Title: Butyrylcarnitine

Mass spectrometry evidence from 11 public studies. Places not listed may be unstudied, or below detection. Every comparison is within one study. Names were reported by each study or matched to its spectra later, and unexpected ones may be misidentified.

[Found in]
- liver (Mus musculus); 3 studies
- blood plasma (Homo sapiens); 2 studies
- heart (Mus musculus); 2 studies
- embryo (Danio rerio); 1 study
- BT-474 cells (Homo sapiens); 1 study
- left ventricle (Homo sapiens); 1 study
- right atrium (Homo sapiens); 1 study
- right ventricle (Homo sapiens); 1 study
- kidney (Mus musculus); 1 study
- cerebrospinal fluid (Mus musculus); 1 study
- cecum (Mus musculus); 1 study
- brain (Mus musculus); 1 study
- gastrocnemius muscle (Mus musculus); 1 study
- blood serum (Rattus norvegicus); 1 study

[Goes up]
- cecum tissue of 8-week-old female C57BL/6J mice | tributyrin gavage vs mock gavage, both with ampicillin | 7.3× (n=5)
- liver of adult female NSG mice | Fasnall (1 h) vs control | 1.8× (n=3)

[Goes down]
- human BT-474 breast cancer cells | 5 uM TVB-2640 (24 h) vs DMSO control | 8.8× (n=3)
- human BT-474 breast cancer cells | 5 uM TVB-3166 (24 h) vs DMSO control | 12× (n=3)
- cecum tissue of 8-week-old female C57BL/6J mice | ampicillin vs vehicle, both with mock gavage | 12× (n=5)
- whole zebrafish embryos at 48 h post-fertilization | 5 nM rotenone vs vehicle (DMSO) | 3.4× (n=3)
- whole zebrafish embryos at 48 h post-fertilization | 20 uM Fasnall vs vehicle (DMSO) | 1.6× (n=3)
- whole zebrafish embryos at 48 h post-fertilization | 40 uM Fasnall vs vehicle (DMSO) | 1.9× (n=3)